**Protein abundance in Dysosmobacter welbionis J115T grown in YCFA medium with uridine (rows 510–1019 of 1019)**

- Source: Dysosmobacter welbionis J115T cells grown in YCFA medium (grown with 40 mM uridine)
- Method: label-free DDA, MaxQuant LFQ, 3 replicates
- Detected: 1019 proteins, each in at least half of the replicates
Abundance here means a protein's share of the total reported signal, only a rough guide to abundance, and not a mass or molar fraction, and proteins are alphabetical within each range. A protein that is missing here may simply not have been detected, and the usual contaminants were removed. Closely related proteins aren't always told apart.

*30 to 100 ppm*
Id	Protein name
DW_00019_hypothetical	
DW_00027_Endonuclease	
DW_00098_Cytidylate	kinase (EC 2.7.4.25)
DW_00139_Tyrosyl-tRNA	synthetase (EC 6.1.1.1)
DW_00156_ATP-dependent	nuclease, subunit B
DW_00180_Acetoin	dehydrogenase E1 component alpha-subunit (EC 1.2.4.-) / Acetoin dehydrogenase E1 component beta-subunit (EC 1.2.4.-)
DW_00181_Transcriptional	regulator of rhamnose utilization, DeoR family
DW_00205_GTP-binding	protein EngA
DW_00208_hypothetical	
DW_00244_50S	ribosomal subunit maturation GTPase RbgA (B. subtilis YlqF)
DW_00263_Altronate	dehydratase (EC 4.2.1.7)
DW_00280_CRISPR-associated	protein, Csd1 family
DW_00294_DNA-cytosine	methyltransferase (EC 2.1.1.37)
DW_00295_DNA-cytosine	methyltransferase (EC 2.1.1.37)
DW_00307_FIG131328:	Predicted ATP-dependent endonuclease of the OLD family
DW_00309_FIG00647069:	hypothetical protein
DW_00311_FIG00647130:	hypothetical protein
DW_00312_FIG005429:	hypothetical protein
DW_00327_Glycosyl	transferase, group 2 family protein
DW_00336_FIG00518544:	hypothetical protein
DW_00337_L-lactate	dehydrogenase (EC 1.1.1.27)
DW_00348_5'-methylthioadenosine	DW_00348_5-methylthioadenosine nucleosidase (EC 3.2.2.16) / S-adenosylhomocysteine nucleosidase (EC 3.2.2.9)
DW_00380_hypothetical	
DW_00382_hypothetical	
DW_00389_conserved	hypothetical protein
DW_00395_hypothetical	
DW_00399_Bll4576	
DW_00404_FIG00848616:	hypothetical protein
DW_00405_hypothetical	
DW_00411_Arginine/ornithine	antiporter ArcD
DW_00418_hypothetical	
DW_00425_FIG01226603:	hypothetical protein
DW_00525_Cysteine	synthase (EC 2.5.1.47)
DW_00539_COG0488:	ATPase components of ABC transporters with duplicated ATPase domains
DW_00559_tmRNA-binding	protein SmpB
DW_00560_ADP-ribose	pyrophosphatase (EC 3.6.1.13)
DW_00561_Two-component	response regulator SA14-24
DW_00582_Orotate	phosphoribosyltransferase (EC 2.4.2.10)
DW_00589_Oxygen-independent	coproporphyrinogen III oxidase, Fe-S oxidoreductase
DW_00593_Adenosine	deaminase (EC 3.5.4.4)
DW_00609_Branched-chain	amino acid transport ATP-binding protein LivF (TC 3.A.1.4.1)
DW_00615_tRNA	dihydrouridine synthase B (EC 1.-.-.-)
DW_00623_NAD-reducing	hydrogenase subunit HoxE (EC 1.12.1.2)
DW_00634_FIG00512690:	hypothetical protein
DW_00648_Nicotinate-nucleotide	adenylyltransferase (EC 2.7.7.18) / Hydrolase (HAD superfamily), YqeK
DW_00682_Transcriptional	regulator, GntR family
DW_00683_L-proline	glycine betaine ABC transport system permease protein ProV (TC 3.A.1.12.1)
DW_00810_hypothetical	
DW_00845_ankyrin	repeat protein
DW_00970_hypothetical	
DW_00975_DNA-cytosine	methyltransferase (EC 2.1.1.37)
DW_01026_Alpha-aspartyl	dipeptidase Peptidase E (EC 3.4.13.21)
DW_01073_conserved	hypothetical protein
DW_01165_UvrB/UvrC	
DW_01173_Transition	state regulatory protein AbrB
DW_01187_type	1 capsular polysaccharide biosynthesis protein J (capJ)
DW_01208_Cell	division protein MraZ
DW_01235_hypothetical	
DW_01246_Ribosomal	protein S12p Asp88 (E. coli) methylthiotransferase
DW_01269_Translation	initiation factor 1
DW_01300_Cell	surface protein precursor (S-layer protein)
DW_01319_1	(glycogen) branching enzyme, GH-13-type (EC 2.4.1.18)
DW_01334_Excinuclease	ABC subunit C
DW_01335_Catabolite	repression HPr-like protein Crh
DW_01353_ATP	phosphoribosyltransferase regulatory subunit (EC 2.4.2.17) / ATP phosphoribosyltransferase (EC 2.4.2.17)
DW_01366_Aspartate	aminotransferase (EC 2.6.1.1)
DW_01384_Manganese-dependent	inorganic pyrophosphatase (EC 3.6.1.1)
DW_01395_Asp/Glu	racemase
DW_01403_Phage	CI-like repressor
DW_01475_DNA	gyrase subunit A (EC 5.99.1.3)
DW_01515_Heat-inducible	transcription repressor HrcA
DW_01523_Electron	transport complex protein RnfC
DW_01530_DegV	family protein
DW_01549_Transcriptional	regulator, LacI family
DW_01643_conserved	hypothetical protein
DW_01769_Ribose	ABC transport system, ATP-binding protein RbsA (TC 3.A.1.2.1)
DW_01773_Adenine-specific	DNA methyltransferase
DW_01774_hypothetical	
DW_01832_5-deoxy-glucuronate	isomerase (EC 5.3.1.-)
DW_01857_2	phosphoglycerate mutase (EC 5.4.2.1)
DW_01863_Various	polyols ABC transporter, ATP-binding component
DW_01920_nucleotide-binding	
DW_01924_FIG00645215:	hypothetical protein
DW_01964_23S	rRNA (guanosine-2-O-) -methyltransferase rlmB (EC 2.1.1.-)
DW_01986_COG2740:	Predicted nucleic-acid-binding protein implicated in transcription termination
DW_01992_FIG146085:	3-to-5 oligoribonuclease A, Bacillus type
DW_02008_Xanthine	and CO dehydrogenases maturation factor, XdhC/CoxF family
DW_02025_RNA	polymerase sigma-54 factor RpoN
DW_02036_Ketol-acid	reductoisomerase (EC 1.1.1.86)
DW_02059_acetyltransferase	
DW_02087_Guanine	deaminase (EC 3.5.4.3)
DW_02097_Signal	peptidase-like protein
DW_02101_DUF124	domain-containing protein
DW_02129_tRNA-i(6)A37	methylthiotransferase
DW_02158_DNA	replication protein DnaC
DW_02162_Peptidase	
DW_02194_Inner	membrane protein translocase component YidC, short form OxaI-like
DW_02199_Chromosomal	replication initiator protein DnaA
DW_02225_Periplasmic	[Fe] hydrogenase (EC 1.12.7.2)
DW_02233_HAD-superfamily	hydrolase, subfamily IA, variant 3 protein family
DW_02245_Thiamin-phosphate	pyrophosphorylase (EC 2.5.1.3)
DW_02247_Hydroxymethylpyrimidine	phosphate kinase ThiD (EC 2.7.4.7)
DW_02271_Thioredoxin	reductase (EC 1.8.1.9)
DW_02283_Pyridoxal	kinase (EC 2.7.1.35)
DW_02287_DNA	internalization-related competence protein ComEC/Rec2
DW_02293_Uridine	phosphorylase (EC 2.4.2.3)
DW_02302_Phosphate	acetyltransferase (EC 2.3.1.8)
DW_02305_Adenylosuccinate	lyase (EC 4.3.2.2)
DW_02308_Glutamine	synthetase type III, GlnN (EC 6.3.1.2)
DW_02327_Transcriptional	regulator, GntR family
DW_02357_Single-stranded-DNA-specific	exonuclease RecJ (EC 3.1.-.-)
DW_02358_GTP	pyrophosphokinase (EC 2.7.6.5), (p)ppGpp synthetase I
DW_02372_RNA	binding protein, contains ribosomal protein S1 domain
DW_02471_Transcriptional	regulator, GntR family
DW_02475_D-beta-hydroxybutyrate	permease
DW_02485_Peptide	chain release factor 2
DW_02495_N-acetylglucosamine-1-phosphate	uridyltransferase (EC 2.7.7.23) / Glucosamine-1-phosphate N-acetyltransferase (EC 2.3.1.157)
DW_02550_putative	serine protease
DW_02580_Argininosuccinate	synthase (EC 6.3.4.5)
DW_02587_Acetylornithine	aminotransferase (EC 2.6.1.11)
DW_02591_4-alpha-glucanotransferase	(amylomaltase) (EC 2.4.1.25)
DW_02599_Acyl-ACP	thioesterase
DW_02668_ATP-dependent	DNA helicase
DW_02721_Excinuclease	ABC subunit B
DW_02726_Excinuclease	ABC subunit A
DW_02727_Excinuclease	ABC subunit A
DW_02788_Chaperonin	(heat shock protein 33)
DW_02811_Cysteine	desulfurase (EC 2.8.1.7)
DW_02821_Thymidylate	synthase (EC 2.1.1.45)
DW_02829_NAD(FAD)-utilizing	dehydrogenase, sll0175 homolog
DW_02834_L-threonine	3-dehydrogenase (EC 1.1.1.103)
DW_02837_GTP-binding	and nucleic acid-binding protein YchF
DW_02865_3-hydroxyacyl-[acyl-carrier-pro	dehydratase, FabZ form (EC 4.2.1.59)
DW_02866_3-oxoacyl-[acyl-carrier-protein	synthase, KASII (EC 2.3.1.179)
DW_02869_Malonyl	CoA-acyl carrier protein transacylase (EC 2.3.1.39)
DW_02895_Glutamate	racemase (EC 5.1.1.3)
DW_02906_Tellurite	resistance protein
DW_02908_Myo-inositol	2-dehydrogenase (EC 1.1.1.18)
DW_02976_Lead	cadmium, zinc and mercury transporting ATPase (EC 3.6.3.3) (EC 3.6.3.5)
DW_02978_Tellurium	resistance protein TerD
DW_02979_Tellurium	resistance protein TerD
DW_02993_Beta-lactamase	
DW_03032_Polysaccharide	deacetylase
DW_03042_Asparagine	synthetase [glutamine-hydrolyzing] (EC 6.3.5.4)
DW_03060_Ferrous	iron transport protein A
DW_03081_Amidophosphoribosyltransferase	
DW_03126_D-3-phosphoglycerate	dehydrogenase (EC 1.1.1.95)
DW_03137_hypothetical	
DW_03139_Aspartate	aminotransferase (EC 2.6.1.1)
DW_03149_4-hydroxy-tetrahydrodipicolinat	reductase (EC 1.17.1.8)
DW_03154_Transcriptional	regulator, IclR family
DW_03205_Iron-sulfur	cluster regulator IscR
DW_03212_FIG060329:	MOSC domain protein
DW_03214_Molybdenum	cofactor biosynthesis protein MoaA
DW_03244_Type	I restriction-modification system, restriction subunit R (EC 3.1.21.3)
DW_03266_FIG00522232:	hypothetical protein
DW_03280_Xanthine	and CO dehydrogenases maturation factor, XdhC/CoxF family
DW_03281_Selenide	dikinase (EC 2.7.9.3) @ selenocysteine-containing
DW_03293_L-serine	dehydratase, alpha subunit (EC 4.3.1.17)
DW_03334_Ribose	ABC transport system, periplasmic ribose-binding protein RbsB (TC 3.A.1.2.1)
DW_03380_RNA	methyltransferase, TrmA family
DW_03398_Cell	division transporter, ATP-binding protein FtsE (TC 3.A.5.1.1)
DW_03411_tRNA:m(5)U-54	
DW_03416_Cell	division protein FtsK
DW_03441_2	acid aldolase (EC 4.1.2.-)
DW_03449_Threonine	dehydrogenase and related Zn-dependent dehydrogenases
DW_03468_chloramphenicol	acetyltransferase
DW_03475_Phenylalanyl-tRNA	synthetase beta chain (EC 6.1.1.20)
DW_03489_Ribonucleotide	reductase transcriptional regulator NrdR
DW_03505_tRNA	(guanine46-N7-)-methyltransferase (EC 2.1.1.33)
DW_03587_Branched-chain	amino acid ABC transporter, amino acid-binding protein (TC 3.A.1.4.1)
DW_03590_Branched-chain	amino acid transport ATP-binding protein LivG (TC 3.A.1.4.1)
DW_03607_Nitric	oxide reductase activation protein NorQ
DW_03689_D-alanine--D-alanine	ligase (EC 6.3.2.4)
DW_03718_hypothetical	
DW_03722_tRNA	pseudouridine synthase A (EC 4.2.1.70)
DW_03725_ClpB	
DW_03735_DNA	primase (EC 2.7.7.-)
DW_03765_Fibronectin/fibrinogen-binding	
DW_03846_LSU	ribosomal protein L28p @ LSU ribosomal protein L28p, zinc-dependent
DW_03857_DNA	polymerase III alpha subunit (EC 2.7.7.7)
DW_03877_Transcription	termination protein NusB
DW_03883_RNA	binding methyltransferase FtsJ like
DW_03884_NAD	kinase (EC 2.7.1.23)
DW_03897_Holliday	junction DNA helicase RuvB
DW_03929_Probable	integrase/recombinase
DW_03933_S-adenosylmethionine:tRNA	ribosyltransferase-isomerase (EC 5.-.-.-)
DW_03945_peptidase	U32 family large subunit
DW_03951_hypothetical	
DW_03954_ATP-dependent	DNA helicase UvrD/PcrA

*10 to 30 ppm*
Gene or accession	Description
DW_00012_Iron-sulfur	flavoprotein
DW_00015_Lactoylglutation	lyase
DW_00022_Aminopeptidase	YpdF (MP-, MA-, MS-, AP-, NP- specific)
DW_00054_Pantothenate	kinase type III, CoaX-like (EC 2.7.1.33)
DW_00067_Ribosome	small subunit-stimulated GTPase EngC
DW_00068_Serine/threonine	protein kinase PrkC, regulator of stationary phase
DW_00070_Ribosomal	RNA large subunit methyltransferase N (EC 2.1.1.-)
DW_00071_Ribosomal	RNA small subunit methyltransferase B (EC 2.1.1.-)
DW_00076_Helicase	PriA essential for oriC/DnaA-independent DNA replication
DW_00091_2-C-methyl-D-erythritol	4-phosphate cytidylyltransferase (EC 2.7.7.60)
DW_00092_CarD-like	transcriptional regulator
DW_00100_NAD(FAD)-utilizing	dehydrogenases
DW_00101_Transcriptional	regulator, RpiR family
DW_00116_Phenylacetic	acid degradation protein PaaD, thioesterase
DW_00119_GCN5-related	N-acetyltransferase
DW_00125_hypothetical	
DW_00150_hypothetical	
DW_00201_5'-nucleotidase	DW_00201_5-nucleotidase YjjG (EC 3.1.3.5)
DW_00210_Ribosomal	large subunit pseudouridine synthase C (EC 4.2.1.70)
DW_00217_1-hydroxy-2-methyl-2-(E)-buteny	4-diphosphate synthase (EC 1.17.7.1)
DW_00232_ATP-dependent	protease La (EC 3.4.21.53) Type I
DW_00236_Ser/Thr	protein phosphatase family protein
DW_00253_Hydroxymethylpyrimidine	ABC transporter, ATPase component
DW_00310_FIG039767:	hypothetical protein
DW_00338_hypothetical	
DW_00356_GTP-binding	protein Obg
DW_00371_Putative	DNA-binding protein in cluster with Type I restriction-modification system
DW_00372_hypothetical	
DW_00391_hypothetical	
DW_00393_hypothetical	
DW_00414_hypothetical	
DW_00420_ankyrin	repeat protein
DW_00428_hypothetical	
DW_00431_hypothetical	
DW_00505_Aminoacyl-histidine	dipeptidase (Peptidase D) (EC 3.4.13.3)
DW_00511_Response	regulator of zinc sigma-54-dependent two-component system
DW_00557_short-chain	dehydrogenase/reductase SDR
DW_00581_Orotidine	5-phosphate decarboxylase (EC 4.1.1.23)
DW_00610_Transcriptional	repressor for NAD biosynthesis in gram-positives
DW_00627_hypothetical	
DW_00628_tRNA(Cytosine32)-2-thiocytidine	synthetase
DW_00639_FIG00512910:	hypothetical protein
DW_00658_Chromosome	partition protein smc
DW_00672_polysaccharide	pyruvyl transferase
DW_00673_D-lactate	dehydrogenase (EC 1.1.1.28)
DW_00736_Methionine	biosynthesis and transport regulator MtaR, LysR family
DW_00794_phosphoesterase	putative
DW_00796_conserved	hypothetical protein
DW_00808_FIG01197298:	hypothetical protein
DW_00819_hypothetical	
DW_00820_FIG01226603:	hypothetical protein
DW_00821_hypothetical	
DW_00844_hypothetical	
DW_00851_hypothetical	
DW_00856_Dimethylmenaquinone	methyltransferase family protein
DW_00859_N-acetyl-L	deacetylase (EC 3.5.1.47)
DW_00863_Putative	phosphosugar isomerase
DW_00866_Oxidoreductase	
DW_00872_Inosose	dehydratase (EC 4.2.1.44)
DW_00882_DNA	integration/recombination/invertion protein
DW_00972_Endonuclease	
DW_01027_FIG00645039:	hypothetical protein
DW_01102_DNA-damage-inducible	protein J
DW_01178_Phosphate	regulon transcriptional regulatory protein PhoB (SphR)
DW_01185_Nitroreductase	family protein
DW_01188_no	significant homology.
DW_01200_UDP-N-acetylglucosamine--N-acet	pyrophosphoryl-undecaprenol N-acetylglucosamine transferase (EC 2.4.1.227)
DW_01207_rRNA	small subunit methyltransferase H
DW_01212_Ribosomal	RNA small subunit methyltransferase D (EC 2.1.1.-)
DW_01214_FIG001802:	Putative alkaline-shock protein
DW_01220_hypothetical	
DW_01250_Protein-N(5)-glutamine	methyltransferase PrmC, methylates polypeptide chain release factors RF1 and RF2
DW_01257_SOS-response	repressor and protease LexA (EC 3.4.21.88)
DW_01272_Adenylate	kinase (EC 2.7.4.3)
DW_01349_Imidazoleglycerol-phosphate	dehydratase (EC 4.2.1.19)
DW_01360_hypothetical	
DW_01376_ABC	transporter, ATP-binding protein
DW_01414_hypothetical	
DW_01433_hypothetical	
DW_01457_Electron	transport complex protein RnfC
DW_01505_Metal	dependent hydrolase (EC 3.-.-.-)
DW_01509_Histidinol-phosphatase	
DW_01511_Chaperone	protein DnaJ
DW_01514_Heat	shock protein GrpE
DW_01529_hypothetical	
DW_01543_tRNA(Ile)-lysidine	synthetase (EC 6.3.4.19)
DW_01544_Replicative	DNA helicase (EC 3.6.1.-)
DW_01559_FIG001721:	Predicted N6-adenine-specific DNA methylase
DW_01668_Transcriptional	regulator, GntR family
DW_01772_Nucleoside	ABC transporter, periplasmic nucleoside-binding protein
DW_01786_hypothetical	
DW_01811_Dihydroxy-acid	dehydratase (EC 4.2.1.9)
DW_01874_Conservative	hypothetical protein probably involved in hydantoin, pyrimidine utilization
DW_01940_NAD-dependent	protein deacetylase of SIR2 family
DW_01942_hypothetical	
DW_01946_carbonic	anhydrase, family 3
DW_01963_23S	rRNA (guanosine-2-O-) -methyltransferase rlmB (EC 2.1.1.-)
DW_01966_Histone	acetyltransferase HPA2 and related acetyltransferases
DW_01993_tRNA	pseudouridine synthase B (EC 4.2.1.70)
DW_01994_Riboflavin	kinase (EC 2.7.1.26) / FMN adenylyltransferase (EC 2.7.7.2)
DW_02010_hypothetical	
DW_02014_COG1720:	Uncharacterized conserved protein
DW_02015_3-hydroxyacyl-[acyl-carrier-pro	dehydratase, FabZ form (EC 4.2.1.59)
DW_02026_Ribokinase	
DW_02027_Inosine-uridine	preferring nucleoside hydrolase (EC 3.2.2.1)
DW_02035_Dihydroxy-acid	dehydratase (EC 4.2.1.9)
DW_02037_NADP-specific	glutamate dehydrogenase (EC 1.4.1.4)
DW_02042_Methionine	biosynthesis and transport regulator MtaR, LysR family
DW_02045_Aspartate	aminotransferase (EC 2.6.1.1)
DW_02068_hypothetical	
DW_02078_MG(2+)	CHELATASE FAMILY PROTEIN / ComM-related protein
DW_02096_Hydrolase	(HAD superfamily)
DW_02103_Carbamoyl-phosphate	synthase large chain (EC 6.3.5.5)
DW_02107_Translation	elongation factor LepA
DW_02112_hypothetical	
DW_02121_DNA	mismatch repair protein MutL
DW_02124_DNA	mismatch repair protein MutS
DW_02140_Ribosomal	protein L11 methyltransferase (EC 2.1.1.-)
DW_02142_hypothetical	
DW_02143_GTPase	and tRNA-U34 5-formylation enzyme TrmE
DW_02150_ABC	transporter, ATP-binding protein
DW_02197_Ribonuclease	P protein component (EC 3.1.26.5)
DW_02209_Ribonuclease	
DW_02211_Beta-hydroxylase	bleomycin/phleomycin binding protein, ankyrin homologue, bleomycin and transport protein
DW_02229_Single-stranded	DNA-binding protein
DW_02232_Hydroxyethylthiazole	kinase (EC 2.7.1.50)
DW_02234_2'-5	DW_02234_2-5 RNA ligase
DW_02241_radical	SAM domain protein
DW_02259_Patatin-like	phospholipase
DW_02260_Sodium-dependent	phosphate transporter
DW_02262_probable	amino acid ABC transporter
DW_02280_Beta-lactamase	
DW_02286_Multiple	sugar ABC transporter, ATP-binding protein
DW_02295_Transcription	accessory protein (S1 RNA-binding domain)
DW_02301_Cell	division protein FtsH (EC 3.4.24.-)
DW_02312_hypothetical	
DW_02323_Uncharacterized	protein conserved in bacteria
DW_02338_glycosyl	transferase, family 8
DW_02345_Transcription	regulator [contains diacylglycerol kinase catalytic domain]
DW_02356_Single-stranded-DNA-specific	exonuclease RecJ (EC 3.1.-.-)
DW_02362_Hypothetical	radical SAM family enzyme, NOT coproporphyrinogen III oxidase, oxygen-independent
DW_02378_tRNA-specific	2-thiouridylase MnmA
DW_02400_Threonine	dehydrogenase and related Zn-dependent dehydrogenases
DW_02433_sugar-binding	transcriptional regulator, LacI family
DW_02456_Putative	sugar ABC transport system, ATP-binding protein YtfR (EC 3.6.3.17)
DW_02465_Tellurium	resistance protein TerA
DW_02466_Catabolite	repression HPr-like protein Crh
DW_02473_transcriptional	regulator, LysR family
DW_02497_Peptidyl-tRNA	hydrolase (EC 3.1.1.29)
DW_02552_hypothetical	
DW_02583_N-acetyl-gamma-glutamyl-phospha	reductase (EC 1.2.1.38)
DW_02593_hypothetical	
DW_02596_Alkanesulfonates	ABC transporter ATP-binding protein / Sulfonate ABC transporter, ATP-binding subunit SsuB
DW_02617_Zinc	metallohydrolase, glyoxalase II family
DW_02710_hypothetical	
DW_02735_acetyltransferase	
DW_02749_ABC	transporter, ATP-binding protein
DW_02756_FIG01077095:	hypothetical protein
DW_02787_Methyltransferase	
DW_02812_tRNA-t(6)A37	methylthiotransferase
DW_02843_Transcriptional	regulator
DW_02844_Phosphoesterase	family protein
DW_02845_tRNA	proofreading protein STM4549
DW_02847_L-asparaginase	
DW_02863_glutamyl-Q-tRNA	synthetase
DW_02872_Acetyl-coenzyme	A carboxyl transferase alpha chain (EC 6.4.1.2)
DW_02878_Trk	system potassium uptake protein TrkA
DW_02913_Non-specific	DNA-binding protein Dps / Iron-binding ferritin-like antioxidant protein / Ferroxidase (EC 1.16.3.1)
DW_02919_Vancomycin	response regulator VanR
DW_02967_Metal-dependent	hydrolase/cyclase
DW_02992_N-acyl-D-amino-acid	deacylase (EC 3.5.1.81)
DW_03003_Acylamino-acid-releasing	enzyme (EC 3.4.19.1)
DW_03005_Transcriptional	regulator, GntR family
DW_03024_Outer	cell wall protein precursor (OWP)
DW_03033_UDP-3-O-[3-hydroxymyristoyl]	glucosamine N-acyltransferase (EC 2.3.1.-)
DW_03037_Unknown	probable lipopolysaccharide biosynthesis protein
DW_03053_Cysteine	desulfurase (EC 2.8.1.7)
DW_03083_Phosphoribosylaminoimidazole	carboxylase catalytic subunit (EC 4.1.1.21)
DW_03091_Amino	acid transport ATP-binding protein
DW_03103_hypothetical	
DW_03110_DNA	polymerase III subunits gamma and tau (EC 2.7.7.7)
DW_03111_DNA	polymerase III subunits gamma and tau (EC 2.7.7.7)
DW_03118_hypothetical	
DW_03136_rRNA	small subunit methyltransferase H
DW_03148_4-hydroxy-tetrahydrodipicolinat	synthase (EC 4.3.3.7)
DW_03150_2	N-acetyltransferase (EC 2.3.1.89)
DW_03151_DNA	internalization-related competence protein ComEC/Rec2
DW_03169_tRNA-specific	adenosine-34 deaminase (EC 3.5.4.-)
DW_03179_DNA-binding	domain of ModE
DW_03192_Threonine	dehydratase (EC 4.3.1.19)
DW_03241_hypothetical	
DW_03242_DinG	family ATP-dependent helicase YoaA
DW_03262_hypothetical	
DW_03265_hypothetical	
DW_03284_probable	enzyme with TIM-barrel fold
DW_03292_L-serine	dehydratase, beta subunit (EC 4.3.1.17)
DW_03335_Endoribonuclease	
DW_03363_Glutamine	synthetase type III, GlnN (EC 6.3.1.2)
DW_03369_Glutamine	synthetase type I (EC 6.3.1.2)
DW_03395_Ribosomal	small subunit pseudouridine synthase A (EC 4.2.1.70)
DW_03399_peptidase	
DW_03403_RRNA	methylase family protein
DW_03409_tRNA:m(5)U-54	
DW_03410_tRNA:m(5)U-54	
DW_03414_Ribonuclease	
DW_03473_Phenylalanyl-tRNA	synthetase beta chain (EC 6.1.1.20)
DW_03474_Phenylalanyl-tRNA	synthetase beta chain (EC 6.1.1.20)
DW_03507_putative	aromatic compounds hydrolase
DW_03512_tRNA	(Guanine37-N1) -methyltransferase (EC 2.1.1.31)
DW_03513_16S	rRNA processing protein RimM
DW_03536_Acetylornithine	deacetylase (EC 3.5.1.16)
DW_03538_FIG00439284:	hypothetical protein
DW_03564_Transcriptional	regulator in cluster with Zn-dependent hydrolase
DW_03685_Phage	repressor
DW_03691_COG0488:	ATPase components of ABC transporters with duplicated ATPase domains
DW_03699_ACT-domain-containing	protein, predicted allosteric regulator of homoserine dehydrogenase
DW_03700_Homoserine	dehydrogenase (EC 1.1.1.3)
DW_03707_FIG053235:	Diacylglucosamine hydrolase like
DW_03708_Activator	of (R)-2-hydroxyglutaryl-CoA dehydratase
DW_03713_SAM	dependent methyltransferase
DW_03738_Inosine-5'-monophosphate	DW_03738_Inosine-5-monophosphate dehydrogenase (EC 1.1.1.205)
DW_03739_Hcp	transcriptional regulator HcpR (Crp/Fnr family)
DW_03748_UDP-N-acetylmuramate--alanine	ligase (EC 6.3.2.8)
DW_03752_tRNA	nucleotidyltransferase (EC 2.7.7.21) (EC 2.7.7.25)
DW_03770_Homoserine	kinase (EC 2.7.1.39)
DW_03778_Uridine	kinase (EC 2.7.1.48)
DW_03803_Transcriptional	regulator, TetR family
DW_03824_hypothetical	
DW_03832_hypothetical	
DW_03833_hypothetical	
DW_03836_V-type	ATP synthase subunit E (EC 3.6.3.14)
DW_03841_V-type	ATP synthase subunit D (EC 3.6.3.14)
DW_03849_Glucokinase	
DW_03853_FIG002813:	LPPG:FO 2-phospho-L-lactate transferase like, CofD-like
DW_03854_FIG001886:	Cytoplasmic hypothetical protein
DW_03856_hypothetical	
DW_03858_DNA	polymerase III alpha subunit (EC 2.7.7.7)
DW_03880_Octaprenyl-diphosphate	
DW_03882_1-deoxy-D-xylulose	5-phosphate synthase (EC 2.2.1.7)
DW_03891_Site-specific	recombinase XerD
DW_03904_RNA	polymerase sporulation specific sigma factor SigH
DW_03928_DNA	repair protein RadA
DW_03948_Thymidylate	kinase (EC 2.7.4.9)
DW_03949_N-acetylmannosaminyltransferase	

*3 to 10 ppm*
Id	Name
DW_00038_Hypothetical	protein Cj1505c
DW_00042_Ferrous	iron transport protein A
DW_00075_Peptide	deformylase (EC 3.5.1.88)
DW_00123_DNA	polymerase III delta subunit (EC 2.7.7.7)
DW_00172_hypothetical	
DW_00216_DNA	polymerase III alpha subunit (EC 2.7.7.7)
DW_00218_GCN5-related	N-acetyltransferase
DW_00224_Undecaprenyl	diphosphate synthase (EC 2.5.1.31)
DW_00306_ATP-dependent	DNA helicase UvrD/PcrA
DW_00315_hypothetical	protein APECO1_2271
DW_00608_Branched-chain	amino acid transport ATP-binding protein LivG (TC 3.A.1.4.1)
DW_00647_hypothetical	
DW_00696_Nicotinamidase	
DW_00705_aldo/keto	reductase
DW_00719_Transcriptional	regulator, MarR family
DW_00727_lipoprotein	putative
DW_00783_3-isopropylmalate	dehydrogenase (EC 1.1.1.85)
DW_00795_Peptide	deformylase (EC 3.5.1.88)
DW_00832_FIG00848616:	hypothetical protein
DW_00833_hypothetical	
DW_00971_FIG00715517:	hypothetical protein
DW_00979_unknown	
DW_00994_putative	regulatory protein
DW_01047_Site-specific	recombinase
DW_01186_hypothetical	
DW_01193_Stage	0 sporulation two-component response regulator (Spo0A)
DW_01301_Macrolide	export ATP-binding/permease protein MacB (EC 3.6.3.-)
DW_01374_Cell	surface protein
DW_01388_Methionine	ABC transporter ATP-binding protein
DW_01465_Transcriptional	regulator, HxlR family
DW_01467_Rhodanese-like	domain protein
DW_01494_radical	activating enzyme
DW_01539_Branched-chain	amino acid ABC transporter, amino acid-binding protein (TC 3.A.1.4.1)
DW_01541_Cell	division protein FtsH (EC 3.4.24.-)
DW_01761_hypothetical	
DW_01830_Threonine	dehydrogenase and related Zn-dependent dehydrogenases
DW_01919_Chromosome	partition protein smc
DW_01965_Cell	division protein FtsH (EC 3.4.24.-)
DW_02073_proposed	amino acid ligase found clustered with an amidotransferase
DW_02093_ABC-type	multidrug transport system, ATPase component
DW_02187_Peptide	methionine sulfoxide reductase MsrA (EC 1.8.4.11)
DW_02239_Putative	deoxyribonuclease YcfH
DW_02253_Endonuclease	
DW_02296_Transcription	accessory protein (S1 RNA-binding domain)
DW_02359_D-tyrosyl-tRNA(Tyr)	deacylase (EC 3.6.1.n1)
DW_02450_DNA-binding	response regulator, AraC family
DW_02493_tRNA	(cytidine(34)-2-O)-methyltransferase (EC 2.1.1.207)
DW_02498_Transcription-repair	coupling factor
DW_02509_ABC	transporter, ATP-binding protein
DW_02532_Site-specific	recombinase
DW_02777_ABC	transporter ATP-binding protein
DW_02798_hypothetical	
DW_02852_hypothetical	
DW_02917_Trk	system potassium uptake protein TrkA
DW_02994_Na(+)-linked	D-alanine glycine permease
DW_03125_probable	RuBisCo-expression protein CbbX
DW_03170_CTP:molybdopterin	cytidylyltransferase
DW_03185_SSU	rRNA (adenine(1518)-N(6)/adenine(1519)-N(6))-dimethyltransferase (EC 2.1.1.182)
DW_03191_Lead	cadmium, zinc and mercury transporting ATPase (EC 3.6.3.3) (EC 3.6.3.5)
DW_03251_FIG00518334:	hypothetical protein
DW_03258_hypothetical	
DW_03444_Pyruvate:ferredoxin	oxidoreductase, delta subunit (EC 1.2.7.1)
DW_03461_Methionine	ABC transporter permease protein
DW_03534_Transcriptional	regulator, GntR family
DW_03581_Maltose-6'-phosphate	DW_03581_Maltose-6-phosphate glucosidase (EC 3.2.1.122)
DW_03709_Activator	of (R)-2-hydroxyglutaryl-CoA dehydratase
DW_03737_4'-phosphopantetheinyl	DW_03737_4-phosphopantetheinyl transferase (EC 2.7.8.-)
DW_03774_4-diphosphocytidyl-2-C-methyl-D	kinase (EC 2.7.1.148)
DW_03834_V-type	ATP synthase subunit I (EC 3.6.3.14)
DW_03878_Exodeoxyribonuclease	VII large subunit (EC 3.1.11.6)
DW_03895_Holliday	junction DNA helicase RuvA

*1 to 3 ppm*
Id	Description
DW_00836_hypothetical	
DW_01547_Phosphoesterase	DHH family protein
DW_02113_Cell	division initiation protein DivIVA
DW_02470_TRAP-type	C4-dicarboxylate transport system, periplasmic component
DW_03946_FIG004453:	protein YceG like